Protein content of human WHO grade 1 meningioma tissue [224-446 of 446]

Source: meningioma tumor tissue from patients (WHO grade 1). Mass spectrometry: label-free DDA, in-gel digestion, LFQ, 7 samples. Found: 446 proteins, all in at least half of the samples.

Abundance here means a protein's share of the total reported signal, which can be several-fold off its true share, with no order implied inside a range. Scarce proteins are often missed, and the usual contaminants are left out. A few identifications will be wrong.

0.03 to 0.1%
Symbol	Description
AHCY	Adenosylhomocysteinase
AK2	Adenylate kinase 2, mitochondrial
AKR1A1	Aldo-keto reductase family 1 member A1
ALDH9A1	4-trimethylaminobutyraldehyde dehydrogenase
ARL6IP5	PRA1 family protein 3
ATP5PD	ATP synthase peripheral stalk subunit d, mitochondrial
BSG	Basigin
CALD1	Caldesmon
CAPN1	Calpain-1 catalytic subunit
CAT	Catalase
CBR1	Carbonyl reductase [NADPH] 1
CLTB	Clathrin light chain B
CMBL	Carboxymethylenebutenolidase homolog
CMPK1	UMP-CMP kinase
CP	Ceruloplasmin
CTSD	Cathepsin D
DDX39B/DDX39A	Spliceosome RNA helicase DDX39B
EEF1D	Elongation factor 1-delta
EHD1	EH domain-containing protein 1
EIF5A/EIF5A2	Eukaryotic translation initiation factor 5A-1
EPHX1	Epoxide hydrolase 1
ERP29	Endoplasmic reticulum resident protein 29
FBLN5	Fibulin-5
FBN1	Fibrillin-1
FGB	Fibrinogen beta chain
FSCN1	Fascin
GLUD1/GLUD2	Glutamate dehydrogenase 1, mitochondrial
GNAI2	Guanine nucleotide-binding protein G(i) subunit alpha-2
GSTO1	Glutathione S-transferase omega-1
H2AC6/H2AC25/H2AC4	Histone H2A type 1-C
H2AZ2/H2AZ1	Histone H2A.V
HADHB	Trifunctional enzyme subunit beta, mitochondrial
HDGF	Hepatoma-derived growth factor
HNRNPH1	Heterogeneous nuclear ribonucleoprotein H
HNRNPL	Heterogeneous nuclear ribonucleoprotein L
HNRNPUL2	Heterogeneous nuclear ribonucleoprotein U-like protein 2
LASP1	LIM and SH3 domain protein 1
MAP1B	Microtubule-associated protein 1B
MAP4	Microtubule-associated protein 4
NONO	Non-POU domain-containing octamer-binding protein
PAFAH1B2	Platelet-activating factor acetylhydrolase IB subunit alpha2
PCBP1	Poly(rC)-binding protein 1
PCBP2	Poly(rC)-binding protein 2
PHPT1	14 kDa phosphohistidine phosphatase
POSTN	Periostin
PPP2R1A	Serine/threonine-protein phosphatase 2A 65 kDa regulatory subunit A alpha isoform
PRDX3	Thioredoxin-dependent peroxide reductase, mitochondrial
PRELP	Prolargin
PSMC2	26S proteasome regulatory subunit 7
PTBP1	Polypyrimidine tract-binding protein 1
RAB11B/RAB11A	Ras-related protein Rab-11B
RAB1A/RAB1B	Ras-related protein Rab-1A
RCN1	Reticulocalbin-1
RHOA/RHOC	Transforming protein RhoA
RPS3	Small ribosomal subunit protein uS3
SERPINB1	Leukocyte elastase inhibitor
SKP1	S-phase kinase-associated protein 1
SRP9	Signal recognition particle 9 kDa protein
SRSF2/SRSF8	Serine/arginine-rich splicing factor 2
SULT1A1	Sulfotransferase 1A1
TFG	Protein TFG
TJP1	Tight junction protein 1
TMOD1	Tropomodulin-1
TTR	Transthyretin
TUFM	Elongation factor Tu, mitochondrial
VAT1	Synaptic vesicle membrane protein VAT-1 homolog
WDR1	WD repeat-containing protein 1

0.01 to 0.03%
Symbol	Description
A2M	Alpha-2-macroglobulin
AARS1	Alanine--tRNA ligase, cytoplasmic
ACO2	Aconitate hydratase, mitochondrial
ADH5	Alcohol dehydrogenase class-3
AHCYL2	Adenosylhomocysteinase 3
AKR7A2	Aflatoxin B1 aldehyde reductase member 2
ANP32A	Acidic leucine-rich nuclear phosphoprotein 32 family member A
ANXA11	Annexin A11
APOC3	Apolipoprotein C-III
APOH	Beta-2-glycoprotein 1
ARF4	ADP-ribosylation factor 4
ASPH	Aspartyl/asparaginyl beta-hydroxylase
ATP5PF	ATP synthase peripheral stalk subunit F6, mitochondrial
ATP5PO	ATP synthase peripheral stalk subunit OSCP, mitochondrial
BLVRA	Biliverdin reductase A
CA2	Carbonic anhydrase 2
CALU	Calumenin
CAND1	Cullin-associated NEDD8-dissociated protein 1
CAPG	Macrophage-capping protein
CAVIN1	Caveolae-associated protein 1
CCT8	T-complex protein 1 subunit theta
CIRBP	Cold-inducible RNA-binding protein
CKAP4	Cytoskeleton-associated protein 4
CKB	Creatine kinase B-type
CNDP2	Cytosolic non-specific dipeptidase
COL18A1	Collagen alpha-1(XVIII) chain
COL1A2	Collagen alpha-2(I) chain
COPB2	Coatomer subunit beta'
COX6B1	Cytochrome c oxidase subunit 6B1
COX7A2	Cytochrome c oxidase subunit 7A2, mitochondrial
CRIP2	Cysteine-rich protein 2
CTSB	Cathepsin B
CTSZ	Cathepsin Z
DBNL	Drebrin-like protein
DCN	Decorin
DDX17	Probable ATP-dependent RNA helicase DDX17
DECR1	2,4-dienoyl-CoA reductase [(3E)-enoyl-CoA-producing], mitochondrial
ECHS1	Enoyl-CoA hydratase, mitochondrial
ECI1	Enoyl-CoA delta isomerase 1, mitochondrial
EEF1B2	Elongation factor 1-beta
ERLIN2	Erlin-2
ETFB	Electron transfer flavoprotein subunit beta
FH	Fumarate hydratase, mitochondrial
FKBP1A	Peptidyl-prolyl cis-trans isomerase FKBP1A
FMOD	Fibromodulin
FUBP1	Far upstream element-binding protein 1
FUS	RNA-binding protein FUS
G6PD	Glucose-6-phosphate 1-dehydrogenase
GNAS	Guanine nucleotide-binding protein G(s) subunit alpha isoforms short
GOT1	Aspartate aminotransferase, cytoplasmic
GOT2	Aspartate aminotransferase, mitochondrial
GPX1	Glutathione peroxidase 1
GSTM2/GSTM1	Glutathione S-transferase Mu 2
GSTM3	Glutathione S-transferase Mu 3
HLA-A	HLA class I histocompatibility antigen, A alpha chain
HLA-B	HLA class I histocompatibility antigen, B alpha chain
HMGB1/HMGB1P1	High mobility group protein B1
HNRNPA3	Heterogeneous nuclear ribonucleoprotein A3
HNRNPH3	Heterogeneous nuclear ribonucleoprotein H3
HNRNPM	Heterogeneous nuclear ribonucleoprotein M
HP	Haptoglobin
HSPA4	Heat shock 70 kDa protein 4
HSPG2	Basement membrane-specific heparan sulfate proteoglycan core protein
IDH1	Isocitrate dehydrogenase [NADP] cytoplasmic
ILF2	Interleukin enhancer-binding factor 2
ILF3	Interleukin enhancer-binding factor 3
IQGAP1	Ras GTPase-activating-like protein IQGAP1
ISOC2	Isochorismatase domain-containing protein 2
ITGB1	Integrin beta-1
KHSRP	Far upstream element-binding protein 2
KPNB1	Importin subunit beta-1
LAMC1	Laminin subunit gamma-1
LAMP1	Lysosome-associated membrane glycoprotein 1
LAP3	Cytosol aminopeptidase
LGALS3BP	Galectin-3-binding protein
MRC2	C-type mannose receptor 2
NACA	Nascent polypeptide-associated complex subunit alpha
NAP1L1	Nucleosome assembly protein 1-like 1
NAP1L4	Nucleosome assembly protein 1-like 4
NAXE	NAD(P)H-hydrate epimerase
NHERF1	Na(+)/H(+) exchange regulatory cofactor NHE-RF1
NID2	Nidogen-2
NSFL1C	NSFL1 cofactor p47
NUTF2	Nuclear transport factor 2
PDHB	Pyruvate dehydrogenase E1 component subunit beta, mitochondrial
PDIA4	Protein disulfide-isomerase A4
PFKL	ATP-dependent 6-phosphofructokinase, liver type
PHB1	Prohibitin 1
PHB2	Prohibitin-2
PLIN3	Perilipin-3
PPA1	Inorganic pyrophosphatase
PPP2R2A/PPP2R2B/PPP2R2C/…	Serine/threonine-protein phosphatase 2A 55 kDa regulatory subunit B alpha isoform
PSMA5	Proteasome subunit alpha type-5
PSMA7/PSMA8	Proteasome subunit alpha type-7
PSME1	Proteasome activator complex subunit 1
PTMA	Prothymosin alpha
PURA	Transcriptional activator protein Pur-alpha
PYGB	Glycogen phosphorylase, brain form
RAB2A/RAB2B	Ras-related protein Rab-2A
RAB7A	Ras-related protein Rab-7a
RACK1	Small ribosomal subunit protein RACK1
RAP1B/RAP1A/RAP1BL	Ras-related protein Rap-1b
RBMX/RBMXL1	RNA-binding motif protein, X chromosome
RNPEP	Aminopeptidase B
RPL11	Large ribosomal subunit protein uL5
RPL13	Large ribosomal subunit protein eL13
RPL15	Large ribosomal subunit protein eL15
RPL18	Large ribosomal subunit protein eL18
RPL3	Large ribosomal subunit protein uL3
RPL9	Large ribosomal subunit protein uL6
RPLP0P6/RPLP0	Putative ribosomal protein uL10-like
RPS14	Small ribosomal subunit protein uS11
RPS18	Small ribosomal subunit protein uS13
RPS2	Small ribosomal subunit protein uS5
RPS8	Small ribosomal subunit protein eS8
RRBP1	Ribosome-binding protein 1
S100A6	Protein S100-A6
SERPINA3	Alpha-1-antichymotrypsin
SLC4A1	Band 3 anion transport protein
STIP1	Stress-induced-phosphoprotein 1
STMN2	Stathmin-2
SYNCRIP	Heterogeneous nuclear ribonucleoprotein Q
TALDO1	Transaldolase
TARDBP	TAR DNA-binding protein 43
TGFBI	Transforming growth factor-beta-induced protein ig-h3
THSD4	Thrombospondin type-1 domain-containing protein 4
TMT1A	Thiol S-methyltransferase TMT1A
TRIM28	Transcription intermediary factor 1-beta
TXNDC5	Thioredoxin domain-containing protein 5
UBE2N/UBE2NL	Ubiquitin-conjugating enzyme E2 N
UQCRB	Cytochrome b-c1 complex subunit 7
UQCRC1	Cytochrome b-c1 complex subunit 1, mitochondrial
VDAC1	Non-selective voltage-gated ion channel VDAC1
VDAC2	Non-selective voltage-gated ion channel VDAC2
VPS35	Vacuolar protein sorting-associated protein 35
VTN	Vitronectin
XRCC6	X-ray repair cross-complementing protein 6
ZYX	Zyxin

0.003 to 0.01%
Symbol	Protein
ATP5MF	ATP synthase F(0) complex subunit f, mitochondrial
ATP6V1A	V-type proton ATPase catalytic subunit A
CDC42	Cell division control protein 42 homolog
CYB5R3	NADH-cytochrome b5 reductase 3
FLNC	Filamin-C
GSTK1	Glutathione S-transferase kappa 1
HNRNPAB	Heterogeneous nuclear ribonucleoprotein A/B
IGHG3	Immunoglobulin heavy constant gamma 3
IGLL5/IGLC1	Immunoglobulin lambda-1 light chain
LCP1	Plastin-2
NDUFS3	NADH dehydrogenase [ubiquinone] iron-sulfur protein 3, mitochondrial
PGD	6-phosphogluconate dehydrogenase, decarboxylating
RAB5C	Ras-related protein Rab-5C
STX7	Syntaxin-7
SUCLG2	Succinate--CoA ligase [GDP-forming] subunit beta, mitochondrial
UQCRC2	Cytochrome b-c1 complex subunit 2, mitochondrial
USO1	General vesicular transport factor p115

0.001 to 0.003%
Gene	Name
MYH10	Myosin-10